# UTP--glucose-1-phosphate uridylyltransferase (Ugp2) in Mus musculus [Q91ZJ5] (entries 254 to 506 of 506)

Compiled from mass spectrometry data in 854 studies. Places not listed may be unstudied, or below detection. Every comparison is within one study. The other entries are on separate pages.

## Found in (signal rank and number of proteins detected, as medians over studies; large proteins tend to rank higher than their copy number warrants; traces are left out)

- inhibitory forebrain neurons | no. 1200 of 3800 (1 study)
- neural stem cells | no. 1200 of 3700 (4 studies, 270 to 3900)
- lung adenocarcinoma cells | no. 1500 of 5500 (1 study)
- thymus | no. 1800 of 7800 (3 studies, 1600 to 2100)
- middle cerebral artery | no. 670 of 1100 (1 study)
- glomerular endothelial cells | no. 1300 of 4000 (1 study)
- Neuro-2a cells | no. 1500 of 5200 (4 studies, 1000 to 2100)
- RAW264.7 cells (Mus musculus with Streptococcus suis) | no. 1100 of 2800 (1 study)
- 8-cell embryo | no. 1300 of 3900 (2 studies)
- 4-cell embryo | no. 1300 of 3600 (2 studies)
- skin | no. 1100 of 2600 (4 studies, 860 to 1500)
- forebrain excitatory neurons | no. 1500 of 4700 (1 study)
- T-cell blasts | no. 1400 of 4100 (1 study)
- MutuDC cells | no. 1700 of 6400 (1 study)
- Ba/F3 cells | no. 1500 of 4900 (3 studies, 1500 to 1600)
- small cell lung cancer cells | no. 1700 of 5700 (1 study)
- cortical neurons | no. 1600 of 5200 (8 studies, middle half 1300 to 2300)
- cortical GFP-negative cells | no. 1400 of 3900 (2 studies, 1400 to 1500)
- mammary tumor cells | no. 1200 of 2800 (2 studies, 1000 to 1400)
- lymph node fibroblastic reticular cells | no. 1200 of 2800 (1 study)
- induced regulatory T cells | no. 1400 of 3800 (1 study)
- embryonic cerebral cortex | no. 1800 of 6200 (2 studies, 1600 to 2100)
- morula | no. 1500 of 4300 (2 studies, 1300 to 1800)
- pancreatic islets | no. 1800 of 5900 (5 studies, 1300 to 2200)
- neural retina | no. 1900 of 6200 (2 studies, 1000 to 2700)
- neural progenitor cells | no. 1600 of 4600 (2 studies, 960 to 2300)
- primary myoblasts | no. 1700 of 5000 (2 studies, 1400 to 2000)
- Th2 cells | no. 2000 of 7200 (2 studies, 1800 to 2300)
- spleen T cells | no. 1400 of 3300 (1 study)
- cerebrospinal fluid | no. 1100 of 1900 (3 studies, 990 to 1300)
- bone marrow pro/pre-B cells | no. 1600 of 4200 (1 study)
- activated T cells | no. 1200 of 2300 (1 study)
- E0771 cells | no. 1900 of 6000 (1 study)
- cytotoxic T cells | no. 2000 of 6600 (5 studies, 1800 to 2100)
- liver-recruited macrophages | no. 1700 of 4600 (1 study)
- Th17 cells | no. 1700 of 4600 (2 studies, 1600 to 1800)
- naive CD8+ T cells | no. 1700 of 4700 (2 studies, 1400 to 2100)
- CD4+ T cells | no. 2100 of 7100 (7 studies, 1200 to 3000)
- CGR8 cells | no. 2000 of 6000 (1 study)
- small intestine epithelium | no. 1700 of 4200 (2 studies, 1600 to 1700)
- naive CD4+ T cells | no. 1700 of 4500 (1 study)
- marginal zone B cells | no. 1800 of 4900 (1 study)
- splenic marginal zone B cells | no. 1800 of 4900 (1 study)
- 2-cell embryo | no. 1200 of 2200 (1 study)
- Purkinje cells | no. 1400 of 2600 (1 study)
- medial forebrain bundle | no. 1000 of 1500 (1 study)
- γδT17 cells | no. 2100 of 6100 (1 study)
- tail tendon | no. 1300 of 2300 (1 study)
- Hoxb8 progenitor cells | no. 1900 of 4800 (1 study)
- mast cells | no. 2200 of 6600 (1 study)
- lung tumor-derived cells | no. 1200 of 1800 (1 study)
- embryo | no. 2100 of 5400 (2 studies, 1400 to 2800)
- reticulocytes | no. 1400 of 2500 (1 study)
- mIMCD-3 cells | no. 2000 of 5100 (2 studies, 1900 to 2200)
- oocytes and preimplantation embryos | no. 1500 of 2600 (1 study)
- hematopoietic progenitor cells | no. 2300 of 6600 (1 study)
- bEnd.3 cells | no. 2100 of 5300 (2 studies, 2100 to 2200)
- gastruloids | no. 2100 of 5000 (1 study)
- EpH4 cells | no. 1300 of 1800 (1 study)
- Pfa1 embryonic fibroblasts | no. 1600 of 2800 (1 study)
- osteoclasts | no. 1700 of 3400 (1 study)
- head | no. 2300 of 5800 (1 study)
- CD8+ T cells | no. 2500 of 6600 (13 studies, middle half 1800 to 2800)
- kidney medullary cells | no. 2000 of 4200 (1 study)
- neocortex | no. 2200 of 5100 (1 study)
- 1-cell embryo | no. 1700 of 2500 (1 study)
- embryonic stem cells | no. 2600 of 5300 (17 studies, middle half 2300 to 3000)
- MIN6 cells | no. 3300 of 8300 (1 study)
- pluripotent stem cells | no. 3200 of 7000 (1 study)
- fetal liver HSPCs | no. 2400 of 3800 (1 study)
- hippocampal graft (Homo sapiens with Mus musculus) | no. 3700 of 7600 (1 study)
- activated splenocytes | no. 3000 of 5000 (1 study)
- mammary xenograft tumor (Homo sapiens with Mus musculus) | no. 4600 of 8100 (1 study)

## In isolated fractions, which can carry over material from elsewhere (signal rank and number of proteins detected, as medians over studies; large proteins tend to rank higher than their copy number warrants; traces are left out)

- gastrocnemius muscle, soluble fraction | no. 32 of 4300 (1 study)
- liver, post-nuclear supernatant | no. 63 of 3800 (1 study)
- skeletal muscle, cytosol | no. 53 of 1500 (1 study)
- liver, cytoplasm | no. 140 of 6600 (1 study)
- heart left ventricle, soluble fraction | no. 120 of 3800 (1 study)
- Tm1 cells, culture medium | no. 72 of 940 (1 study)
- primary hepatocytes, culture medium | no. 130 of 2900 (1 study)
- liver, membranes | no. 140 of 3500 (1 study)
- skeletal muscle, soluble fraction | no. 140 of 3100 (1 study)
- MC38 cells, culture medium | no. 120 of 1800 (1 study)
- Melan-A cells, extracellular vesicles | no. 89 of 830 (1 study)
- cancer-associated fibroblasts, culture medium | no. 180 of 3400 (1 study)
- astrocytes, culture medium | no. 190 of 3400 (1 study)
- Melan-a cells, culture medium | no. 98 of 850 (1 study)
- cortical cultures, culture medium | no. 180 of 2500 (1 study)
- liver, nuclear extract | no. 320 of 6500 (1 study)
- primary myoblasts, cytoplasm | no. 260 of 3800 (1 study)
- skeletal muscle, myofibrillar fraction | no. 140 of 1100 (1 study)
- embryonic fibroblasts, cytoplasm | no. 190 of 2000 (1 study)
- cortical cultures, culture medium (Mus musculus with Human alphaherpesvirus 1) | no. 230 of 2600 (1 study)
- C2C12 cells, extracellular vesicles | no. 110 of 540 (1 study)
- triceps brachii muscle, myofibrillar fraction | no. 100 of 460 (1 study)
- liver, extracellular vesicles | no. 190 of 1400 (1 study)
- bone marrow neutrophils, neutrophil extracellular traps | no. 380 of 4600 (1 study)
- hippocampus, cytosol | no. 490 of 7800 (1 study)
- bone marrow neutrophils, neutrophil extracellular traps (Mus musculus with SFTS virus) | no. 420 of 4200 (1 study)
- bone marrow c-Kit+ cells, culture medium | no. 210 of 1000 (1 study)
- cerebral cortex, synaptoneurosomes | no. 640 of 8600 (1 study)
- triceps brachii muscle, soluble fraction | no. 190 of 720 (1 study)
- primary hepatocytes, insoluble fraction | no. 340 of 2200 (1 study)
- hepatocytes, culture medium | no. 270 of 1400 (1 study)
- C2C12 cells, cytoplasm | no. 620 of 6900 (1 study)
- cerebral cortex, cytosol | no. 740 of 8200 (1 study)
- brain microvessels, microvascular fragments | no. 780 of 9100 (1 study)
- heart, membranes | no. 510 of 3800 (2 studies, 290 to 740)
- intestinal organoids, mitochondria | no. 440 of 2700 (1 study)
- brain, extracellular vesicles | no. 520 of 3700 (1 study)
- MC3T3-E1 cells, matrix vesicles | no. 350 of 1600 (1 study)
- bone marrow, cytoplasm | no. 760 of 7300 (1 study)
- kidney, nuclear extract | no. 760 of 7200 (1 study)
- heart, decellularized extracellular matrix | no. 460 of 2600 (1 study)
- lung, nuclear extract | no. 800 of 7400 (1 study)
- MH-S cells, extracellular vesicles | no. 610 of 4300 (1 study)
- skeletal muscle, insoluble fraction | no. 400 of 1800 (1 study)
- reprogrammed hepatocytes, culture medium | no. 390 of 1700 (1 study)
- cerebral cortex, synaptosomes | no. 780 of 6400 (2 studies, 620 to 940)
- mesothelial cells, cytosol | no. 640 of 4200 (1 study)
- gonadal white adipocytes, culture medium | no. 870 of 6900 (1 study)
- hippocampus, P2 membrane fraction | no. 560 of 2900 (1 study)
- brain, synaptoneurosomes | no. 680 of 4300 (1 study)
- SCLC cells, extracellular vesicles | no. 530 of 2300 (1 study)
- hippocampus, synaptosomes | no. 780 of 4900 (4 studies, 650 to 1100)
- brain, synaptic vesicles | no. 640 of 3100 (1 study)
- striatum synaptosomes, synaptosomes | no. 610 of 2500 (1 study)
- striatum, synaptic membranes | no. 660 of 3000 (1 study)
- pancreas, soluble fraction | no. 780 of 4000 (1 study)
- spinal cord, insoluble fraction | no. 770 of 3800 (1 study)
- embryonic fibroblasts, membranes | no. 780 of 3700 (1 study)
- lung, extracellular vesicles | no. 670 of 2600 (1 study)
- retina outer nuclear layer, outer nuclear layer | no. 730 of 3200 (1 study)
- cortical neurons, membranes | no. 580 of 1900 (1 study)
- liver, mitochondria | no. 670 of 2600 (2 studies, 670 to 680)
- brain, membranes | no. 870 of 4300 (2 studies, 840 to 910)
- heart, mitochondria | no. 730 of 3000 (1 study)
- brown adipose tissue, mitochondria | no. 880 of 4300 (1 study)
- striatum, synaptosomes | no. 1200 of 7800 (1 study)
- tail tendon, soluble fraction | no. 710 of 2500 (1 study)
- hepatic stellate cells, cytosol | no. 800 of 3100 (1 study)
- cortical neuron neurites, neurites | no. 990 of 4500 (1 study)
- synaptosomes | no. 860 of 3000 (1 study)
- small intestinal epithelial cells, cytosol | no. 1100 of 4900 (1 study)
- retina photoreceptor segments, photoreceptor segments | no. 900 of 3000 (1 study)
- brain and spinal cord, myelin | no. 1300 of 4400 (1 study)
- cortical neuron soma, soma | no. 1600 of 5800 (1 study)
- bone marrow, membranes | no. 2200 of 8900 (1 study)

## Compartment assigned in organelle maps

- cytoplasm | liver

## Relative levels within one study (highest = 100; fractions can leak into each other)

- left ventricle 100, right ventricle 68, left atrium 26, right atrium 21
- podocytes 100, mesangial cells 58, glomerular endothelial cells 47
- liver 100, kidney 29, brain 24
- lung 100, spleen 85, kidney 80, thymus 41
- skeletal muscle 100, muscle-tendon junction 100, tendon 31
- BV-2 cells 100, cultured microglia 57, microglia 36
- liver 100, kidney 29, brain 23
- skeletal muscle 100, liver 54, heart 26, large intestine 24, down to small intestine 8
- sciatic nerve 100, dorsal spinal cord 50, paw skin 49, dorsal root ganglion 40
- fractions of neural stem cells: cytosol 100, whole 45, nucleus 22
- fractions of 4T1 cells: 2800 g pellet 100, large extracellular vesicles 71, blebbisomes 59, small extracellular vesicles 28, down to motile vesicles 24

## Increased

- trametinib plus nintedanib (3 days) vs untreated, in secreted proteins in concentrated culture supernatant of mouse 9091 pancreatic cancer cells: 1.8-fold (n=3)
- blastocyst vs full-grown oocyte, in blastocysts from C57BL/6J female x PWK/PhJ male mice, cultured in vitro from 8-cell embryos vs full-grown oocytes of C57BL/6J female mice: 2.2-fold (n=2)
- mTOR inhibitor (5 days) vs normal E4.5, in single pre-implantation mouse embryos: 1.5-fold (n=4)
- Emc3 knockout vs floxed control, in brown adipose tissue of mice: 1.6-fold (n=3)
- Ctu1 knockout vs control, both with 50 nM rapamycin, in mouse EPP2 pancreatic cancer cells with doxycycline-induced Cas9: 1.5-fold (n=5)
- Elp3 knockout vs control, both with 50 nM rapamycin, in mouse EPP2 pancreatic cancer cells with doxycycline-induced Cas9: 1.6-fold (n=5)
- medium from Atg7 knockout adipocytes vs medium from wild type adipocytes, both on high-fat diet, in medium conditioned for 24 h by gonadal white adipose tissue adipocytes from high-fat-diet-fed mice: 2.5-fold (n=4)
- cardiac-specific Cox10 knockout vs wild type, in heart of young mice: 3.7-fold (n=5)
- Ant1 knockout vs wild type, in hearts of C57BL/6J mice: 2-fold (n=3)
- cardiomyocyte Rhot1/2 knockout vs control, at 4 weeks of age, in left ventricular heart tissue of mice with cardiomyocyte-selective Rhot1/2 deletion or controls: 1.4-fold (n=6)
- day 4 neutrophils vs day 0 progenitors, control cells, in neutrophils differentiated from mouse Hoxb8 cells for 4 days vs mouse Hoxb8 cell-derived progenitors, before differentiation: 5.9-fold (n=3)
- Pam3CSK4 (100 ng/mL, 6 h) vs untreated, in immortalized bone-marrow-derived macrophages from mice: 1.6-fold (n=3)
- transfected Kdo2-lipid A (1 ng/mL, 24 h) vs untreated, in immortalized bone-marrow-derived macrophages from mice: 1.7-fold (n=3)
- Pam3CSK4 priming then transfected Kdo2-lipid A vs untreated, in immortalized bone-marrow-derived macrophages from mice: 1.5-fold (n=3)
- hymeglusin vs untreated control, in mouse small intestinal organoids grown in culture: 1.6-fold (n=3)
- differentiated enterocyte-like state (Wnt inhibition with IWP-2) vs crypt-like state (Wnt stimulation with CHIR99021), in mini-gut organoids grown from mouse Lgr5+ intestinal stem cells in Matrigel: 3.6-fold (n=3)
- differentiated (Wnt inhibition, IWP-2) vs crypt-like (Wnt stimulation, CHIR99021), in mini-gut organoids grown in Matrigel from mouse Lgr5+ intestinal stem cells: 3.6-fold (n=3)
- 4 weeks vs 1 week of age, in kidney of C57BL/6J mice: 1.6-fold (n=10)
- hepatocyte-specific HyD-LIR-Venus expression (Alb-Cre) vs HyD-LIR flox/flox control without Cre, in livers of 5-week-old HyD-LIR flox/flox mice: 3.6-fold
- Western diet with sugar water vs low-fat control diet, in liver of adult male B6129SF1/J mice: 2.9-fold (n=10)
- high-fat diet with ethanol in drinking water vs untreated, in peptidisc membrane protein library from liver of mice: 1.9-fold (n=3)
- high-fat diet vs regular chow diet, 6 months, in liver of Ldlr-deficient mice: 1.5-fold (n=6)
- hepatocyte-specific Atg7 knockout vs control, in cytoplasmic fraction of livers from 3-month-old C57BL/6 mice: 3.6-fold
- hepatocyte Atg7 knockout with p62 S351A vs control, in cytoplasmic fraction of livers from 3-month-old C57BL/6 mice: 2.2-fold
- alectinib vs DMSO, in mouse lung tumor-derived cells expressing Eml4-Alk variant 1: 3.5-fold (n=4)
- Neisseria OMVs (50 µg/mL, 24 h) vs PBS, in mouse macrophages in culture: 1.6-fold (n=3)
- lean-mouse adipocyte EVs (ultracentrifugation) vs vehicle, in SILAC heavy-labelled mouse MIN6 insulinoma cells: 1.8-fold (n=4)
- 8F mini-oocytes (day 21) vs in vivo fully grown oocytes, in oocyte-like cells (mini-oocytes) induced in culture from mouse embryonic stem cells vs fully grown oocytes collected from ovaries of mice: 2.3-fold (n=3)
- 24 h 2D culture of primary hepatocytes vs whole liver, in primary hepatocytes isolated from liver of adult male C57BL/6NTac mice and 2D-cultured vs liver of adult male C57BL/6NTac mice: 2.3-fold (n=8)
- Ddx41 KI/KI knock-in vs wild type, in retina of mice: 1.5-fold (n=3)
- cold (5 °C) vs thermoneutral (30 °C), 3 weeks, in subcutaneous white adipose tissue of male C57BL/6J mice: 2.1-fold (n=5)
- embryonic day 14.5 vs embryonic day 12.5, in laser-capture microdissected tail tendon bundles of C57BL/6 mouse embryos: 5.5-fold (n=3)

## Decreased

- LPS and IL-4 (24 h) vs naive, in CD19+ B cells sorted from lymph nodes of adult C57BL/6 mice: 1.6-fold (n=3)
- anti-CD40 + IL-4 (40 h) vs naive, in B cells purified from lymph nodes of adult C57BL/6 mice: 2.5-fold (n=3)
- anti-IgM (40 h) vs naive, in B cells purified from lymph nodes of adult C57BL/6 mice: 1.7-fold (n=3)
- anti-IgM + anti-CD40 (40 h) vs naive, in B cells purified from lymph nodes of adult C57BL/6 mice: 2-fold (n=3)
- anti-IgM + anti-CD40 + IL-4 (40 h) vs naive, in B cells purified from lymph nodes of adult C57BL/6 mice: 2.2-fold (n=3)
- anti-IgM + IL-4 (40 h) vs naive, in B cells purified from lymph nodes of adult C57BL/6 mice: 2.4-fold (n=3)
- aged vs postnatal day 25, in brain of mice: 2.2-fold (n=3)
- CYLD-deficient vs wild-type, day 4 of reprogramming, in mouse embryonic fibroblasts and early iPSC colonies during reprogramming with Yamanaka factors: 2.6-fold (n=3)
- Lonp1 siRNA knockdown (48 h) vs non-targeting siRNA, in immortalized mouse embryonic fibroblasts: 1.7-fold (n=3)
- Clpp knockout plus Lonp1 knockdown vs control, in immortalized mouse embryonic fibroblasts: 1.6-fold (n=3)
- Dmxl1 and Dmxl2 double knockout vs control sgRNA, in conditioned Opti-MEM medium (secretome) of doxycycline-induced Cas9 mouse embryonic fibroblasts: 1.9-fold (n=5)
- 72 h of epiblast-like cell induction vs untreated, in mouse embryonic stem cells (E14TG2a) differentiated towards epiblast-like cells: 1.6-fold (n=4)
- high-fat diet-induced obesity vs chow-fed control, in inguinal white adipose tissue of adult male C57BL/6J mice: 2.1-fold (n=5)
- Coxiella burnetii infection vs uninfected, in extracellular vesicles from J774 mouse macrophage cultures: 1.5-fold
- unilateral ureteral obstruction vs sham operation, in kidney of adult mice: 5.4-fold (n=5)
- Apc/Smad4 intestinal cancer cachexia vs wild-type littermates, females, in liver of C57BL/6N-background mice: 1.4-fold (n=2)
- Apc/Smad4 intestinal cancer cachexia vs wild-type littermates, males, in liver of C57BL/6N-background mice: 1.6-fold (n=2)
- SEKI melanoma xenograft cachexia vs tumour-free controls, females, in liver of BALB/c nude mice: 1.5-fold (n=2)
- SEKI melanoma xenograft cachexia vs tumour-free controls, males, in liver of BALB/c nude mice: 1.4-fold (n=2)
- MYC-driven hepatocellular carcinoma (MYC on) vs normal liver (MYC off), in liver of LAP-tTA/tetO-MYC mice: 3.3-fold (n=9)
- hepatocyte Tsc1 knockout with RagA GTP vs wild type, in livers of adult female mice after 24 h fasting: 2.1-fold (n=4)
- p62 S351A knock-in vs p62 wild type, both with hepatocyte Atg7 knockout, in cytoplasmic fraction of livers from 3-month-old C57BL/6 mice: 1.6-fold
- p62 T352A knock-in vs p62 wild type, both with hepatocyte Atg7 knockout, in cytoplasmic fraction of livers from 3-month-old C57BL/6 mice: 2.8-fold
- C26 tumour-bearing cachexia vs PBS control, both vehicle-treated, in liver of adult male CD2F1 mice: 2.4-fold (n=4)
- 32 °C vs 37 °C, both in 350 mOsm/l medium, in quiescent primary lung fibroblasts from mice, grown to confluence in culture: 1.4-fold (n=2)
- valinomycin vs vehicle, in mouse NIH-3T3 fibroblasts: 2.1-fold (n=3)
- postnatal day 5 vs day 2, in oocytes isolated from mouse ovaries: 1.9-fold (n=6)
- postnatal day 21 vs day 15, in oocytes isolated from mouse ovaries: 1.7-fold (n=6)
- high-fat diet vs control diet, in subcutaneous white adipose tissue of adult male C57BL/6 mice: 1.5-fold (n=6)
- smooth muscle-specific LRP1 knockout vs wild type, in superior mesenteric artery of 14-week-old mice: 1.8-fold (n=4)
- high-fat diet vs control diet, in visceral white adipose tissue of adult male C57BL/6 mice: 1.7-fold (n=6)

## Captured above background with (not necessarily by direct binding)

- APEX2-CCNF biotinylation with biotin-phenol vs without biotin-phenol, in streptavidin pull-downs from mouse N2a cells stably expressing myc-APEX2-CCNF: quantified only in with biotin-phenol (n=3)

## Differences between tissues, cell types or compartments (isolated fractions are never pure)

- MoVes vs large EVs, in extracellular vesicles from mouse 4T1 breast cancer cells: 3.4-fold lower (n=3)
- brain capillary fraction vs whole brain lysate, in Mus musculus: 3.5-fold lower (n=4)
- isolated brain endothelial cells vs full brain tissue, in Mus musculus: 1.8-fold lower (n=4)
- secretory progenitors and deep crypt secretory cells vs stem cells, in Mus musculus: 1.8-fold higher (n=3)
- tuft cells vs secretory progenitors and deep crypt secretory cells, in Mus musculus: 4-fold lower (n=3)
- GFP-positive interneurons vs GFP-negative cells, both from sham mice, in Mus musculus: 2.4-fold lower (n=6)
- kidney vs liver, in Mus musculus ribosomes: quantified only in Liver (n=4)
- kidney vs liver, ZT4, in Mus musculus nuclear extract: 2.7-fold lower (n=3)
- kidney vs liver, ZT7, in Mus musculus nuclear extract: 2-fold lower (n=3)
- kidney vs liver, ZT10, in Mus musculus nuclear extract: 4.9-fold lower (n=3)
- left atrium vs left ventricle, in heart tissue of mice: 3.7-fold lower (n=3)
- lobule layer 8 vs lobule layer 1, in hepatocytes sorted by CD73 and E-cadherin from mouse liver: 1.7-fold higher (n=5)
- liver vs kidney, in Mus musculus: 1.6-fold higher (n=4)
- liver vs brain, in Mus musculus: 4.2-fold higher (n=2)
- lung vs liver, in Mus musculus membranes: 7.2-fold lower (n=3)
- lung vs liver, ZT7, in Mus musculus nuclear extract: 2.5-fold lower (n=3)
- lung vs liver, ZT10, in Mus musculus nuclear extract: 8.6-fold lower (n=3)
- nucleus vs whole cell input, in mouse neural stem cells: 2.1-fold lower (n=4)
- nucleus vs cytosol, in mouse neural stem cells: 4.6-fold lower (n=4)
- podocytes vs endothelial cells, in Mus musculus: 2.1-fold higher (n=5)
- right atrium vs right ventricle, in heart tissue of mice: 3-fold lower (n=3)
- epithelial cell-enriched fraction vs whole jejunum tissue, in Mus musculus: 2.6-fold lower (n=9)
- TIS vs parental cell lysate, in Mus musculus T-cell blasts: 1.7-fold higher (n=3)
- tendon vs central muscle, in soleus muscle of mice, dissected into parts: 3.2-fold lower (n=4)
- tendon vs muscle-tendon junction, in soleus muscle of mice, dissected into parts: 3.2-fold lower (n=4)
- thymus vs spleen, in Mus musculus: 2.2-fold lower (n=3)

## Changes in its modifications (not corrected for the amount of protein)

- K124 ubiquitylation (GlyGly on lysine) (Q91ZJ5): MuRF1 overexpression vs empty vector control, in tibialis anterior muscle of adult C57BL/6 mice electroporated with plasmid: 2.7-fold lower (n=4)
- S13 phosphorylation (Q91ZJ5): Fgfr2 lacking exon 18 vs full-length Fgfr2, in mouse NMuMG mammary epithelial cells stably expressing the indicated construct: 1.9-fold higher (n=4)